## ADP/ATP translocase (SLC25A4), Ictidomys tridecemlineatus

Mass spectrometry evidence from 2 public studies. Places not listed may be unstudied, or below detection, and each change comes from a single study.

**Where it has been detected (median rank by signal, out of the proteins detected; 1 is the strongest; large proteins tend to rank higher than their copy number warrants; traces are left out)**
* skeletal muscle fibers — rank 52 of 2600 (1 study)

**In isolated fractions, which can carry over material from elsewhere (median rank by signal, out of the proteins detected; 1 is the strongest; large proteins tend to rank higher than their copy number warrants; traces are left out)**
* quadriceps muscle, organelle-enriched fraction — rank 5 of 78 (1 study)
* heart, organelle-enriched fraction — rank 7 of 110 (1 study)